RSU1 (Ras suppressor protein 1) in Chlorocebus sabaeus [A0A0D9RK05]

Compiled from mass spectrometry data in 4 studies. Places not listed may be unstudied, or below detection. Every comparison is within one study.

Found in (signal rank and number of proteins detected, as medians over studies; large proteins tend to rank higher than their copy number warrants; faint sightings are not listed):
- COS-7 cells  #400 of 7900 (1 study)
- Vero E6 cells  #1600 of 5100 (2 studies, 1000 to 2100)
- Vero E6 cells (Chlorocebus sabaeus with Severe acute respiratory syndrome coronavirus 2)  #1600 of 4400 (3 studies, 610 to 1800)